WD repeat-containing protein 48 (WDR48), Homo sapiens [Q8TAF3] (entries 1 to 266 of 533)

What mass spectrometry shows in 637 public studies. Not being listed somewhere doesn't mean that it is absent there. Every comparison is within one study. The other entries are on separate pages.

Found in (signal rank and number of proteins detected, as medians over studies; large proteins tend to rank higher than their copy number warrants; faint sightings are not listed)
• skeletal muscle myotubes  #250 of 3600 (1 study)
• iPSC-derived midbrain progenitor cells  #780 of 6700 (1 study)
• prefrontal cortex  #1200 of 8500 (1 study)
• CA1 region of hippocampus  #1300 of 5300 (1 study)
• iPSC-derived neuronal cells  #1600 of 7600 (1 study)
• stem cell-derived cerebral organoids  #1400 of 5600 (1 study)
• perirhinal cortex  #1300 of 4900 (1 study)
• medulloblastoma tumor  #1700 of 8300 (1 study)
• iPSC-derived neural cells  #1700 of 8300 (1 study)
• DAOY cells  #1600 of 7000 (1 study)
• HFFF2 cells  #1600 of 6700 (1 study)
• T-ALL cells  #1700 of 7500 (1 study)
• hESC-derived organoids  #1700 of 7200 (1 study)
• middle temporal gyrus  #1100 of 3200 (1 study)
• H460 cells  #1600 of 6500 (1 study)
• entorhinal cortex  #1400 of 4800 (1 study)
• medulloblastoma  #1800 of 7700 (2 studies, 1700 to 1900)
• HEL cells  #1500 of 5500 (1 study)
• sensorimotor cortex  #1200 of 3200 (1 study)
• LS180 cells  #2300 of 11000 (1 study)
• dorsolateral prefrontal cortex  #1200 of 2800 (1 study)
• giant cell tumor of bone cells  #1800 of 7000 (1 study)
• cerebral cortex  #1600 of 5500 (4 studies, 840 to 2500)
• telencephalic organoids  #1700 of 5900 (1 study)
• KBM-7 cells  #1900 of 7500 (1 study)
• white matter  #1600 of 5200 (2 studies, 1500 to 1700)
• MRC-5 cells  #1700 of 5900 (1 study)
• neural progenitor cells  #1900 of 7300 (3 studies, 1900 to 2700)
• NALM-6 cells  #2100 of 8100 (1 study)
• hippocampus  #1500 of 4200 (3 studies, 1000 to 2100)
• colon cancer cells  #1800 of 6100 (1 study)
• HCT-15 cells  #1700 of 5400 (1 study)
• 293T cells  #2000 of 7600 (1 study)
• 293T cells (Homo sapiens with Severe acute respiratory syndrome coronavirus 2)  #2100 of 7600 (1 study)
• HFFF2 cells (Homo sapiens with Human betaherpesvirus 5)  #2000 of 6800 (1 study)
• neural stem cells  #2200 of 8400 (2 studies, 1800 to 2500)
• MRC-5 cells (Homo sapiens with Simian adenovirus Y25 with Severe acute respiratory syndrome coronavirus 2)  #1800 of 5900 (1 study)
• frontal lobe  #1300 of 3000 (1 study)
• osteoblasts  #2100 of 7100 (1 study)
• ovarian clear cell carcinoma cells  #1900 of 6100 (1 study)
• D283 Med cells  #2400 of 9600 (1 study)
• testis  #1900 of 5700 (1 study)
• olfactory bulb  #1500 of 3300 (1 study)
• Flp-In 293 cells  #2200 of 7700 (1 study)
• cerebellar cortex  #990 of 1500 (1 study)
• ventricular zone  #1300 of 2600 (1 study)
• osteosarcoma cells  #2200 of 7100 (1 study)
• cancer cell lines  #2200 of 6900 (2 studies, 1900 to 2400)
• CD34+ hematopoietic stem/progenitor cells  #2200 of 7000 (1 study)
• induced neurons  #2300 of 7600 (3 studies, 2100 to 3000)
• OCI-Ly1 cells  #2400 of 7900 (1 study)
• GSC456 glioblastoma stem cells  #2200 of 7000 (1 study)
• Huh7 cells (Homo sapiens with Severe acute respiratory syndrome coronavirus 2)  #2300 of 7600 (1 study)
• frontal cortex  #1600 of 3700 (4 studies, 790 to 2500)
• premotor cortex  #1600 of 3700 (1 study)
• bone marrow mesenchymal stem cells  #2300 of 7100 (1 study)
• iPSC-derived dopaminergic neurons  #2500 of 8800 (1 study)
• BT-549 cells  #2300 of 7200 (2 studies)
• ARPE-19 cells  #2500 of 8300 (1 study)
• KM12L4a cells  #2000 of 5600 (1 study)
• embryoid bodies  #2400 of 7200 (1 study)
• skin-derived mast cells  #1800 of 4100 (1 study)
• NCI-H660 cells  #2700 of 9500 (1 study)
• induced pluripotent stem cells  #2500 of 7700 (14 studies, middle half 2300 to 3000)
• Flp-In T-REx 293 cells  #2600 of 8300 (1 study)
• granulosa cells  #2100 of 5700 (1 study)
• NBL-S cells  #1800 of 3900 (1 study)
• HFFF-TERT fibroblasts (Homo sapiens with human cytomegalovirus)  #2400 of 7300 (1 study)
• RKO cells  #2300 of 6500 (6 studies, 1100 to 2600)
• cerebellum  #1600 of 3300 (2 studies, 1600 to 1700)
• cortical organoids  #2100 of 5400 (2 studies, 2000 to 2200)
• lymphoma cell lines  #2700 of 9100 (1 study)
• cultured cancer cells  #2600 of 8300 (1 study)
• temporal cortex  #2000 of 4800 (2 studies, 1700 to 2400)
• HLE-B3 cells  #2000 of 4600 (1 study)
• mammary xenograft tumor (Homo sapiens with Mus musculus)  #2600 of 8100 (1 study)
• SH-SY5Y cells  #2600 of 7500 (12 studies, middle half 2100 to 3100)
• 1321N1 cells  #3100 of 11000 (1 study)
• NB1 cells  #2700 of 8300 (2 studies, 1900 to 3600)
• subcutaneous adipose tissue  #1900 of 3900 (1 study)
• HEK293 cells  #2500 of 7000 (33 studies, middle half 2200 to 3000)
• MOLT-4 cells  #2200 of 5600 (2 studies, 1800 to 2700)
• iPSC-derived cortical neurons  #2200 of 5500 (2 studies, 1000 to 3400)
• Kasumi-1 cells  #2000 of 4200 (3 studies, 1400 to 3700)
• iPSC-derived macrophages  #2900 of 9100 (1 study)
• MD55A3 cells  #2700 of 7700 (1 study)
• Merkel cell carcinoma xenograft tumor (Homo sapiens with Mus musculus)  #3100 of 11000 (1 study)
• umbilical vein endothelial cells  #2400 of 6200 (2 studies, 1200 to 3700)
• cervical squamous cell carcinoma cells  #2400 of 6300 (1 study)
• GP2d cells  #2400 of 6200 (1 study)
• iPSC-derived neurons  #2500 of 6800 (6 studies, 1800 to 3600)
• Jurkat cells  #2500 of 6500 (13 studies, middle half 1800 to 2800)
• substantia nigra  #2200 of 5000 (2 studies, 2200 to 2300)
• Huh7 cells  #2700 of 7500 (8 studies, middle half 2500 to 3400)
• cultured adipocytes  #2400 of 6000 (1 study)
• melanoma cells  #2700 of 7400 (1 study)
• T-REx-293 cells  #2600 of 7100 (2 studies, 2500 to 2800)
• KM12 cells  #2300 of 5500 (2 studies, 1700 to 3000)
• pancreatic islets  #2600 of 6900 (1 study)
• HEK293 Flp-In cells  #2900 of 8400 (1 study)
• HEK293T cells  #2400 of 5700 (36 studies, middle half 2000 to 3100)
• iPSC-derived astrocytes (Homo sapiens with JC polyomavirus)  #2800 of 7600 (1 study)
• embryonic stem cells  #2700 of 7200 (5 studies, 2400 to 4000)
• kidney tubular epithelial cells  #3100 of 9200 (1 study)
• double-positive cells  #2400 of 5800 (1 study)
• cortical plate  #1600 of 2600 (1 study)
• WaGa cells (Homo sapiens with Merkel cell polyomavirus)  #2100 of 4200 (1 study)
• HFFF-TERT fibroblasts (Homo sapiens with Human betaherpesvirus 5)  #2700 of 7000 (2 studies, 2300 to 3100)
• HAP1 cells  #2700 of 7100 (9 studies, middle half 2300 to 2900)
• PSN1 cells  #3100 of 8900 (1 study)
• neutrophils  #1700 of 2900 (1 study)
• intestine  #1700 of 2600 (1 study)
• MCF7 and T47D cells  #2800 of 7400 (1 study)
• Huh7 cells (Homo sapiens with MERS coronavirus)  #2700 of 6900 (1 study)
• MM.1S cells  #2800 of 7000 (3 studies, 2100 to 3500)
• exocrine pancreas  #2700 of 6700 (1 study)
• HT-1080 cells  #3100 of 8500 (2 studies, 2900 to 3200)
• brain  #2400 of 5100 (3 studies, 1900 to 2600)
• SK-MEL-28 cells  #3400 of 11000 (1 study)
• NT2-D1 cells  #2300 of 4800 (1 study)
• choroid plexus organoids  #2600 of 6300 (1 study)
• blood platelets  #2100 of 4100 (1 study)
• KYSE-270 cells  #3000 of 8300 (1 study)
• SNU-423 cells  #2700 of 6600 (1 study)
• Mast97 cells  #3200 of 8700 (1 study)
• MAST109 cells  #3200 of 8700 (1 study)
• SW1990 cells  #2800 of 7000 (1 study)
• cancer-associated fibroblasts  #2800 of 6700 (2 studies, 2300 to 3200)
• P12-ICHIKAWA cells  #2000 of 3300 (1 study)
• HCCLM3 cells  #2600 of 5800 (1 study)
• kidney cortex  #2700 of 6200 (1 study)
• hepatocytes  #2500 of 5200 (1 study)
• N/TERT-1 keratinocytes  #2800 of 6900 (1 study)
• K562 cells  #2800 of 6500 (18 studies, middle half 2300 to 3200)
• Burkitt lymphoma tumor  #2400 of 4900 (1 study)
• mesenchymal stem cells  #2900 of 6900 (2 studies, 2500 to 3200)
• mobilized peripheral blood CD34+ cells  #3100 of 8300 (1 study)
• mammary epithelial and breast cancer cell lines  #2300 of 4300 (1 study)
• H9 embryonic stem cells  #2300 of 4600 (1 study)
• urothelial cells (Homo sapiens with BK polyomavirus)  #3000 of 7500 (1 study)
• HCT116 cells  #2900 of 6700 (16 studies, middle half 2500 to 3900)
• K029A cells  #2800 of 6600 (1 study)
• MelJuSo cells  #2900 of 6700 (1 study)
• retinal pigment epithelium  #2900 of 7100 (1 study)
• neurons  #2700 of 5800 (1 study)
• low-grade serous ovarian cancer cells  #2000 of 3400 (1 study)
• MDA-MB-468 cells  #3300 of 8800 (2 studies, 2800 to 3800)
• Caco-2 cells  #2900 of 6800 (3 studies, 2800 to 4200)
• A549-ACE2 cells  #2700 of 5700 (2 studies, 2200 to 3100)
• dermal microvascular endothelial cells  #2900 of 6700 (2 studies, 2800 to 2900)
• cerebral organoids  #2900 of 6800 (5 studies, 1800 to 3700)
• valve interstitial cells  #3100 of 7600 (1 study)
• renal proximal tubular epithelial cells  #3100 of 7500 (1 study)
• brainstem  #2200 of 4000 (1 study)
• urothelial cells  #3100 of 7500 (1 study)
• JeKo-1 cells  #2700 of 5500 (1 study)
• skin fibroblasts  #2700 of 5700 (3 studies, 2400 to 3300)
• brain organoids (Homo sapiens with Oropouche virus)  #2600 of 5200 (1 study)
• HepG2 cells  #3200 of 7700 (13 studies, middle half 3100 to 3700)
• MEG-01 cells  #3100 of 7300 (2 studies, 2700 to 3500)
• Ramos cells  #2900 of 6600 (3 studies, 2900 to 3200)
• TEX cells  #3000 of 6800 (1 study)
• iPSC-derived astrocytes  #3000 of 6900 (2 studies, 2800 to 3300)
• pancreatic cancer cells  #3000 of 7000 (2 studies, 2800 to 3300)
• HEK293T cells (Homo sapiens with Severe acute respiratory syndrome coronavirus 2)  #2600 of 5200 (1 study)
• trophectoderm-like cells  #3400 of 8600 (1 study)
• A549-ACE2 cells (Homo sapiens with Severe acute respiratory syndrome coronavirus 2)  #2800 of 5700 (2 studies, 2300 to 3200)
• A549 cells (Homo sapiens with Influenza A virus)  #3400 of 8800 (2 studies, 3000 to 3900)
• A1847 cells  #2400 of 4400 (1 study)
• renal proximal tubular epithelial cells (Homo sapiens with BK polyomavirus)  #3200 of 7500 (1 study)
• luminal progenitor cells  #2800 of 5800 (1 study)
• LOUCY cells  #2200 of 3600 (1 study)
• Hs 578T cells  #2800 of 5600 (2 studies, 2400 to 3200)
• LPS141 cells  #3000 of 6600 (1 study)
• Ishikawa cells  #3000 of 6800 (1 study)
• mesangial cells  #3100 of 6800 (1 study)
• MCF-7 cells  #3200 of 7300 (12 studies, middle half 2900 to 4500)
• hTERT RPE-1 cells  #3300 of 7800 (2 studies, 2700 to 3900)
• SK-N-BE(2) cells  #3100 of 6800 (2 studies, 2200 to 3900)
• kidney tubulointerstitium  #3100 of 6800 (1 study)
• prostate cancer cells  #3700 of 9600 (1 study)
• SNU-C5 cells (Homo sapiens with Escherichia coli)  #3600 of 9100 (1 study)
• skin  #2700 of 5100 (2 studies, 2400 to 2900)
• RH36 cells  #2400 of 4300 (1 study)
• iPS cells  #2500 of 4300 (3 studies, 1900 to 3800)
• OVCAR-3 cells  #3500 of 8700 (2 studies, 3000 to 4000)
• RC-K8 cells  #3300 of 7800 (1 study)
• KCNR cells  #3500 of 8700 (1 study)
• H1299 cells  #3300 of 7500 (2 studies, 2600 to 3900)
• U2OS cells  #3100 of 6700 (11 studies, middle half 2500 to 3300)
• OPM-2 cells  #3400 of 8100 (1 study)
• astrocytes  #2800 of 5600 (1 study)
• PC-3 cells  #3100 of 6600 (8 studies, middle half 2900 to 3700)
• PEER cells  #2200 of 3400 (1 study)
• MEL202 R625G-DEG cells  #3400 of 7900 (1 study)
• placenta barrier model  #3200 of 7000 (1 study)
• high-grade glioma  #2600 of 4600 (1 study)
• THP-1 cells  #3000 of 6100 (10 studies, middle half 2400 to 3500)
• kidney  #3000 of 6400 (1 study)
• aortic endothelial cells  #3500 of 8600 (1 study)
• A549 cells  #3300 of 7300 (17 studies, middle half 3000 to 4000)
• HUVEC  #3500 of 8500 (3 studies, 3200 to 4300)
• AML cells  #2900 of 5800 (4 studies, 2200 to 3500)
• LM2 cells  #3300 of 7400 (1 study)
• LX-2 cells  #3300 of 7300 (2 studies, 3200 to 3300)
• SK-MEL-2 cells  #3100 of 6600 (1 study)
• LUHMES cells  #2700 of 4700 (2 studies, 2400 to 2900)
• blood outgrowth endothelial cells  #3500 of 8300 (1 study)
• IMR-32 cells  #2200 of 3200 (1 study)
• MDA-MB-231 cells  #3000 of 5800 (20 studies, middle half 2500 to 3400)
• limbal epithelial stem cells  #2500 of 4100 (1 study)
• MV4-11 cells  #3300 of 7000 (4 studies, 2600 to 3800)
• proximal tubular epithelial cells  #3100 of 6400 (1 study)
• A2780 cells  #3400 of 7600 (2 studies, 2800 to 4000)
• pancreatic neuroendocrine neoplasm  #3300 of 7000 (1 study)
• SNU-C5 cells  #3500 of 8000 (1 study)
• NB4 cells  #3000 of 6000 (1 study)
• U937 cells  #3000 of 5800 (5 studies, 2200 to 4000)
• lung endothelial cells  #3600 of 8500 (1 study)
• mature monocyte-derived dendritic cells (Homo sapiens with human herpesvirus 2)  #2400 of 3800 (1 study)
• SaOS-2 cells  #2900 of 5400 (2 studies, 2400 to 3400)
• astrocytes (Homo sapiens with Human immunodeficiency virus 1 with Severe acute respiratory syndrome coronavirus 2)  #3000 of 5600 (1 study)
• T24 cells  #3500 of 7700 (2 studies, 2400 to 4600)
• iPSC-derived microglia  #3200 of 6700 (2 studies, 2900 to 3600)
• liver sinusoidal endothelial cells  #3300 of 6800 (1 study)
• EA.hy926 cells  #3500 of 7900 (2 studies, 3400 to 3700)
• 22Rv1 cells  #3200 of 6300 (4 studies, 2800 to 3800)
• VCaP cells  #3200 of 6300 (2 studies, 2500 to 3800)
• LS174T cells  #2700 of 4700 (2 studies, 2300 to 3200)
• A549 cells (Homo sapiens with Simian adenovirus Y25 with Severe acute respiratory syndrome coronavirus 2)  #3200 of 6400 (1 study)
• cardiac endothelial cells  #3700 of 8400 (1 study)
• liver endothelial cells  #3700 of 8400 (1 study)
• leukemic stem/progenitor cells  #3600 of 7800 (1 study)
• fibroblasts (Homo sapiens with Human betaherpesvirus 5)  #3300 of 6900 (1 study)
• TIG-3 cells  #3300 of 6700 (1 study)
• CD4+ T cells  #3600 of 7700 (2 studies, 3100 to 4000)
• pluripotent stem cell-derived neurons  #2600 of 4100 (1 study)
• KARPAS-45 cells  #2300 of 3400 (1 study)
• left atrium  #2900 of 5300 (1 study)
• U-87 MG cells  #3600 of 7900 (2 studies, 3400 to 3700)
• midbrain organoids  #3200 of 6300 (1 study)
• naive pluripotent stem cells  #2700 of 4300 (1 study)
• organotypic epidermis  #3300 of 6700 (1 study)
• HD-MB03 cells  #2700 of 4300 (2 studies, 1900 to 3400)
• brain endothelial cells  #3800 of 8500 (1 study)
• JJN-3 cells  #3800 of 8400 (1 study)
• LP-1 cells  #3700 of 8100 (1 study)
• transplanted colon organoids  #2800 of 4700 (1 study)
• astrocytes (Homo sapiens with Severe acute respiratory syndrome coronavirus 2)  #3100 of 5600 (1 study)
• RD cells  #3600 of 7700 (2 studies, 2800 to 4400)
• HL-60 cells  #3000 of 5500 (4 studies, 2200 to 3600)
• SET-2 cells  #3200 of 5900 (1 study)
• cultured breast cell line  #3400 of 6900 (1 study)
• GAMG cells  #3400 of 7000 (2 studies, 2800 to 4100)
• EBC-1 cells  #3500 of 7100 (1 study)
• OVCAR-8 cells  #3300 of 6300 (2 studies, 2900 to 3700)
• HSMM-C3 cells  #2700 of 4100 (1 study)
• HEL92.1.7 cells  #3200 of 5800 (1 study)
• lentoid bodies  #3900 of 8700 (1 study)
• SW480 cells  #3600 of 7400 (6 studies, 2500 to 4100)
• synovial membrane  #3500 of 7000 (1 study)
• SW1463 cells  #3900 of 8600 (1 study)
• foreskin fibroblasts  #3600 of 7200 (1 study)
• A-498 cells  #3600 of 7400 (1 study)
• kidney endothelial cells  #3900 of 8500 (1 study)
• SUM159PT cells  #3500 of 6800 (2 studies, 2700 to 4300)